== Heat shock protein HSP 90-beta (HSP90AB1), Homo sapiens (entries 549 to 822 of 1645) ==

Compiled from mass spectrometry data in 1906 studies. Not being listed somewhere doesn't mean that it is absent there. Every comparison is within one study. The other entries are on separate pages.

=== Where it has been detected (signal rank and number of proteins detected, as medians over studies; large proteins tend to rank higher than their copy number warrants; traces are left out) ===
  LGG275 astrocytoma cells — #58 of 5300 (1 study)
  air-liquid interface bronchial epithelial cultures (Homo sapiens with Rhinovirus C) — #35 of 1900 (1 study)
  dermal fibroblasts — #58 of 5300 (10 studies, middle half 34 to 110)
  esophageal epithelium — #40 of 2500 (1 study)
  CD8+ T cells — #39 of 2400 (4 studies, 4 to 98)
  ileum — #48 of 3500 (1 study)
  epidermis of skin equivalent — #50 of 3700 (1 study)
  Huh7 cells (Homo sapiens with Poliovirus) — #35 of 1800 (1 study)
  NUGC-4 cells — #40 of 2300 (1 study)
  peripheral blood AML blasts — #62 of 5500 (1 study)
  NCI-H660 cells — #82 of 9500 (1 study)
  medulloblastoma tumor — #77 of 8300 (1 study)
  cytotrophoblast progenitor cells — #46 of 2900 (1 study)
  liver metastasis — #72 of 7000 (1 study)
  diffuse intrinsic pontine glioma cells — #44 of 2600 (1 study)
  iPSC-derived endothelial cells — #71 of 6700 (1 study)
  MCF7-TR cells — #31 of 1300 (1 study)
  MDA-MB-231-LM2 cells — #65 of 5600 (1 study)
  placenta barrier model — #73 of 7000 (1 study)
  occipital cortex — #54 of 3800 (1 study)
  head and neck squamous cell carcinoma tumor — #84 of 9200 (1 study)
  bone marrow leukemic blasts — #41 of 2200 (1 study)
  pericytes — #71 of 6500 (1 study)
  alveolar type 2 epithelial cells — #45 of 2600 (1 study)
  anus — #45 of 2600 (1 study)
  PeTa cells — #54 of 3700 (1 study)
  fibroblasts — #68 of 5700 (6 studies, 26 to 280)
  intestinal epithelial cell monolayers — #66 of 5500 (1 study)
  SW1710 cells — #45 of 2500 (1 study)
  HFFF-TERT fibroblasts (Homo sapiens with human cytomegalovirus) — #68 of 5800 (1 study)
  colorectal tumor — #57 of 4000 (5 studies, 4 to 62)
  VM-Cub-1 cells — #44 of 2400 (1 study)
  testicular peritubular cells — #46 of 2600 (2 studies, 42 to 49)
  medulloblastoma — #79 of 7700 (2 studies, 68 to 90)
  SUIT-2.028 cells — #38 of 1700 (1 study)
  SK-BR-3 cells — #68 of 5600 (3 studies, 13 to 95)
  fibroblasts (Homo sapiens with Murine respirovirus) — #78 of 7300 (1 study)
  pancreatic tumor — #84 of 8200 (2 studies, 74 to 93)
  endometrial organoids — #30 of 1100 (1 study)
  astrocytes (Homo sapiens with Severe acute respiratory syndrome coronavirus 2) — #69 of 5600 (1 study)
  QH cells — #55 of 3500 (1 study)
  ReN-derived astrocytes — #45 of 2300 (1 study)
  bone marrow — #58 of 3800 (2 studies, 30 to 86)
  kidney endothelial cells — #87 of 8500 (1 study)
  3D intestinal model — #31 of 1100 (1 study)
  metastatic pancreatic ductal adenocarcinoma tumor — #79 of 7000 (1 study)
  iPSC-derived dopaminergic neurons — #89 of 8800 (1 study)
  MCF7 and T47D cells — #82 of 7400 (1 study)
  organotypic epidermis — #78 of 6700 (1 study)
  lung endothelial cells — #88 of 8500 (1 study)
  monocyte-derived macrophages — #56 of 3400 (11 studies, middle half 32 to 120)
  osteosarcoma cells — #81 of 7100 (1 study)
  OV231 cells — #82 of 7200 (1 study)
  leukemic stem/progenitor cells — #86 of 7800 (1 study)
  prostate cancer cells — #66 of 4500 (4 studies, 10 to 120)
  cervical squamous cell carcinoma cells — #80 of 6300 (1 study)
  Capan-2 cells — #62 of 3700 (2 studies, 40 to 83)
  pelvis — #75 of 5400 (1 study)
  endothelial cells — #67 of 4300 (1 study)
  TIG-3 cells — #85 of 6700 (1 study)
  bone marrow stromal cells — #56 of 2800 (2 studies, 15 to 96)
  stem cell-derived cardiomyocyte aggregates — #66 of 4000 (1 study)
  3D intestinal model (Homo sapiens with Entamoeba histolytica) — #37 of 1200 (1 study)
  astrocytes (Homo sapiens with Human immunodeficiency virus 1 with Severe acute respiratory syndrome coronavirus 2) — #79 of 5600 (1 study)
  foreskin fibroblasts — #58 of 3000 (3 studies, 56 to 73)
  cardiac microtissue — #61 of 3300 (1 study)
  kidney tubules — #75 of 5000 (1 study)
  cardiac endothelial cells — #98 of 8400 (1 study)
  naive B cells — #62 of 3300 (2 studies, 10 to 110)
  pleura — #81 of 5500 (1 study)
  cardiac fibroblasts — #62 of 3200 (2 studies, 60 to 63)
  liver endothelial cells — #100 of 8400 (1 study)
  giant cell tumor of bone cells — #92 of 7000 (1 study)
  differentiated neural progenitor cells — #85 of 5900 (1 study)
  circulating osteoprogenitor cells — #59 of 2900 (1 study)
  glioblastoma stem cells — #60 of 2900 (2 studies, 16 to 100)
  glioblastoma tumor — #63 of 3100 (1 study)
  temporal cortex — #78 of 4800 (2 studies, 32 to 120)
  breast cell lines — #55 of 2300 (1 study)
  primary hepatocytes — #80 of 4900 (3 studies, 77 to 89)
  blastocyst — #87 of 5800 (1 study)
  blood outgrowth endothelial cells — #100 of 8300 (1 study)
  placenta — #46 of 1600 (3 studies, 16 to 80)
  peripheral blood mononuclear cells — #86 of 5500 (4 studies, 16 to 250)
  internal thoracic artery endothelial cells — #64 of 3000 (1 study)
  bone marrow mesenchymal stromal cells — #82 of 4800 (2 studies, 66 to 97)
  bone marrow reticulocytes — #49 of 1700 (1 study)
  ascending colon — #56 of 2300 (1 study)
  breast tumor — #67 of 3200 (9 studies, middle half 41 to 94)
  urothelial tumor cells — #72 of 3700 (1 study)
  HCC827 cells — #80 of 4500 (2 studies, 52 to 110)
  Huh7 cells (Homo sapiens with Dengue virus) — #51 of 1800 (1 study)
  iPSC-derived neural cells — #110 of 8300 (1 study)
  mobilized peripheral blood CD34+ cells — #110 of 8300 (1 study)
  skeletal muscle organoids — #37 of 920 (1 study)
  parietal cortex — #75 of 3700 (1 study)
  intestinal organoid monolayers (Homo sapiens with microbial community) — #99 of 6300 (1 study)
  colon mucosa — #76 of 3700 (4 studies, 31 to 130)
  HepaRG cells — #59 of 2200 (3 studies, 41 to 82)
  umbilical cord blood — #59 of 2200 (1 study)
  skull bone marrow — #84 of 4300 (1 study)
  cancer-associated fibroblasts — #110 of 6700 (2 studies, 33 to 180)
  tumor interstitial fluid — #48 of 1400 (2 studies, 39 to 57)
  cerebellum — #79 of 3700 (5 studies, 64 to 260)
  macrophages — #78 of 3600 (2 studies, 41 to 120)
  brainstem — #83 of 4000 (1 study)
  colon — #78 of 3500 (10 studies, middle half 64 to 95)
  medulla oblongata — #71 of 2900 (1 study)
  double-positive cells — #100 of 5800 (1 study)
  induced neurons — #100 of 5900 (5 studies, 17 to 200)
  skin organoid epidermis — #110 of 7100 (1 study)
  frontal cortex — #80 of 3500 (6 studies, 40 to 140)
  cerebral cortex — #92 of 4600 (6 studies, 43 to 180)
  CD4+CCR6+ T cells — #96 of 5000 (1 study)
  NB1 cells — #130 of 8300 (2 studies, 11 to 240)
  honeycomb cyst airway — #83 of 3500 (1 study)
  choroid plexus organoids — #110 of 6300 (1 study)
  thyroid — #62 of 1900 (3 studies, 49 to 310)
  upper respiratory tract swabs (Homo sapiens with Severe acute respiratory syndrome coronavirus 2) — #49 of 1200 (1 study)
  NCM460 cells — #52 of 1300 (1 study)
  vertebra — #110 of 5700 (1 study)
  distal colon — #57 of 1600 (1 study)
  craniopharyngioma — #87 of 3600 (1 study)
  gastric tumor stroma — #57 of 1500 (1 study)
  monocytes (Homo sapiens with Zika virus) — #78 of 2800 (1 study)
  synovial fibroblasts — #68 of 2200 (3 studies, 49 to 200)
  jejunal enteroids — #120 of 6700 (1 study)
  NCH82 cells — #75 of 2600 (1 study)
  articular chondrocytes — #93 of 4000 (2 studies, 89 to 97)
  paraganglioma — #88 of 3500 (1 study)
  neurons — #110 of 5800 (1 study)
  brain — #94 of 3800 (7 studies, 65 to 420)
  small airway — #78 of 2600 (1 study)
  proximal colon — #60 of 1600 (1 study)
  colon submucosa/wall — #84 of 3000 (1 study)
  germinal vesicle oocytes — #120 of 6000 (1 study)
  monocytes — #83 of 2900 (4 studies, 77 to 86)
  middle temporal gyrus — #88 of 3200 (1 study)
  HCT-15 cells — #120 of 5900 (2 studies, 13 to 220)
  SEM cells — #140 of 8100 (1 study)
  epithelial cells — #83 of 2900 (1 study)
  urothelial tumoroids — #96 of 3800 (1 study)
  pancreas — #94 of 3600 (6 studies, 90 to 190)
  N/TERT-1 keratinocytes — #130 of 6900 (1 study)
  tonsil — #96 of 3600 (2 studies, 87 to 100)
  sensorimotor cortex — #91 of 3200 (1 study)
  hepatic stellate cells — #130 of 6400 (1 study)
  iPSC-derived neuronal cells — #140 of 7600 (1 study)
  myotubes — #83 of 2500 (3 studies, 21 to 140)
  olfactory mucosa — #98 of 3300 (1 study)
  neutrophils — #92 of 2900 (5 studies, 54 to 910)
  microglia — #150 of 7200 (1 study)
  valve interstitial cells — #150 of 7600 (1 study)
  substantia nigra — #120 of 4800 (3 studies, 50 to 160)
  lung airway cells — #68 of 1500 (1 study)
  ovary — #110 of 3600 (2 studies, 77 to 140)
  olfactory bulb — #98 of 3000 (2 studies, 86 to 110)
  meningioma — #59 of 1100 (3 studies, 43 to 72)
  B cells — #97 of 2900 (3 studies, 85 to 300)
  2-cell embryo — #140 of 6100 (1 study)
  medulla-derived Silk-Ovarioids — #44 of 580 (1 study)
  CD3+ T cells — #100 of 3100 (1 study)
  K029A cells — #150 of 6600 (1 study)
  lung — #100 of 3100 (11 studies, middle half 53 to 130)
  kidney cortex — #100 of 3100 (3 studies, 40 to 140)
  WM989-A6-G3 cells — #32 of 280 (1 study)
  vertebral bone — #36 of 360 (1 study)
  prostate — #96 of 2500 (5 studies, 38 to 150)
  dorsolateral prefrontal cortex — #100 of 2800 (1 study)
  Purkinje cells — #110 of 3400 (1 study)
  liver — #130 of 4700 (21 studies, middle half 86 to 160)
  skull — #130 of 4200 (2 studies)
  high-grade glioma — #120 of 3500 (2 studies, 52 to 180)
  amygdala — #83 of 1700 (1 study)
  esophagus — #110 of 2800 (6 studies, 52 to 210)
  regulatory T cells — #110 of 3100 (1 study)
  conventional CD4+ T cells — #110 of 3000 (1 study)
  skin tumor — #120 of 3500 (2 studies, 83 to 160)
  entorhinal cortex — #140 of 4800 (1 study)
  bone marrow plasma cells — #130 of 3900 (1 study)
  epidermis — #80 of 1400 (4 studies, 41 to 340)
  pancreatic stellate cells — #110 of 2600 (2 studies, 9 to 210)
  skin-derived mast cells — #140 of 4100 (1 study)
  rectal cancer — #140 of 4000 (1 study)
  lung alveoli — #90 of 1700 (1 study)
  epithelium overlying fibroblastic foci — #110 of 2500 (1 study)
  ovarian clear cell carcinoma cells — #170 of 6100 (1 study)
  terminal ileum — #86 of 1500 (1 study)
  nasal secretions — #83 of 1400 (1 study)
  HEK293T cells (Homo sapiens with Human immunodeficiency virus 1) — #63 of 800 (1 study)
  midbrain organoids — #180 of 6300 (1 study)
  cortex-derived Silk-Ovarioids — #54 of 580 (1 study)
  pancreatic stroma — #100 of 2000 (1 study)
  left ventricle — #160 of 5000 (5 studies, 74 to 250)
  interventricular septum — #170 of 5400 (1 study)
  HEK293T cells (Homo sapiens with Human immunodeficiency virus 2) — #67 of 820 (1 study)
  hippocampus — #150 of 4100 (4 studies, 110 to 270)
  exocrine pancreas parenchyma — #120 of 2500 (1 study)
  seminal vesicle — #100 of 1800 (1 study)
  SGBS preadipocytes — #120 of 2600 (1 study)
  left atrium — #170 of 5300 (1 study)
  HFF cells infected with parasites (Toxoplasma gondii with Homo sapiens) — #150 of 4000 (1 study)
  intracellular in epithelial cells (Pseudomonas aeruginosa with Homo sapiens) — #160 of 4200 (1 study)
  white matter — #110 of 2000 (6 studies, 49 to 170)
  right atrium — #180 of 5200 (2 studies)
  meninges — #130 of 2800 (2 studies, 120 to 150)
  menstrual blood-derived mesenchymal stem cells — #90 of 1300 (1 study)
  type 2 skeletal muscle fibers — #110 of 1900 (1 study)
  anterior lens capsule — #190 of 5500 (1 study)
  perirhinal cortex — #180 of 4900 (1 study)
  myospheres — #130 of 2500 (1 study)
  cartilage chondrocytes — #150 of 3100 (1 study)
  spleen — #150 of 3200 (1 study)
  brown adipocytes — #150 of 3100 (1 study)
  breast — #140 of 2600 (5 studies, 45 to 400)
  mature scar — #100 of 1400 (1 study)
  1411H cells — #120 of 2100 (1 study)
  PEO1 cells — #220 of 6300 (1 study)
  skeletal muscle myotubes — #160 of 3400 (2 studies, 120 to 200)
  epidermal keratinocytes — #150 of 2900 (3 studies, 100 to 220)
  cartilage — #70 of 620 (1 study)
  skin — #120 of 1900 (14 studies, middle half 64 to 230)
  liver spheroids — #170 of 3700 (2 studies, 130 to 220)
  melanoma tumor — #150 of 2700 (1 study)
  blood neutrophils — #170 of 3500 (10 studies, middle half 160 to 370)
  fibroblastic foci — #130 of 2000 (2 studies, 100 to 160)
  HFFF2 cells — #240 of 6700 (1 study)
  lymph node — #130 of 2000 (1 study)
  cervix — #63 of 460 (1 study)
  bone marrow mesenchymal stem cells — #190 of 4000 (3 studies, 42 to 190)
  type 1 skeletal muscle fibers — #130 of 1900 (1 study)
  alveoli — #110 of 1400 (1 study)
  left ventricle myocardium — #160 of 2700 (3 studies, 110 to 510)
  thoracic aorta — #260 of 6800 (1 study)
  RT-112 cells — #160 of 2600 (2 studies, 39 to 280)
  subcutaneous adipose tissue — #170 of 3100 (4 studies, 100 to 260)
  placental villi (Homo sapiens with Zika virus) — #180 of 3200 (1 study)
  reticulocytes — #110 of 1200 (1 study)
  muscle-tendon tissue — #170 of 3000 (1 study)
  CA1 region of hippocampus — #230 of 5300 (1 study)
  femoral artery — #190 of 3600 (1 study)
  olfactory neuroepithelial cells — #170 of 2900 (1 study)
  teratoma — #190 of 3400 (1 study)
  bile duct — #170 of 2800 (2 studies, 130 to 210)
  IMR-90 cells — #280 of 7500 (1 study)
  skin dermal-epidermal junction — #98 of 920 (1 study)
  iris — #170 of 2800 (1 study)
  soleus muscle — #220 of 4700 (2 studies, 190 to 260)
  oocytes — #140 of 1900 (1 study)
  cerebellar white matter — #100 of 890 (1 study)
  testis — #150 of 2000 (1 study)
  peritoneum — #61 of 320 (1 study)
  placental villi — #190 of 3200 (1 study)
  breast lobules — #100 of 900 (1 study)
  cerebellar cortex — #120 of 1100 (2 studies, 110 to 120)
  epiretinal membrane — #120 of 1200 (1 study)
  exocrine pancreas — #260 of 5800 (2 studies, 130 to 400)
  AML blasts — #270 of 5800 (2 studies, 29 to 510)
  kidney tubulointerstitium — #290 of 6800 (1 study)
  spinal cord — #100 of 820 (1 study)
  mesangial cells — #300 of 6800 (1 study)
  platelets — #200 of 3100 (7 studies, 93 to 380)
  vertebral bone marrow — #100 of 760 (1 study)
  glomerulus — #140 of 1400 (5 studies, 71 to 240)
  skeletal muscle — #170 of 2100 (17 studies, middle half 140 to 210)
  trigeminal ganglion — #170 of 2300 (1 study)
  gingival crevicular fluid (Homo sapiens with microbial community) — #180 of 2500 (1 study)
  osteoblasts — #310 of 7100 (1 study)
  visceral adipose tissue — #170 of 2300 (3 studies, 130 to 220)
  heart — #180 of 2400 (6 studies, 140 to 220)
  proximal tubular epithelial cells — #290 of 6400 (1 study)
  skeletal muscle fibers — #170 of 2200 (7 studies, 68 to 220)
  bile — #170 of 2000 (2 studies, 150 to 190)
  hepatocyte spheroids — #220 of 3200 (3 studies, 120 to 260)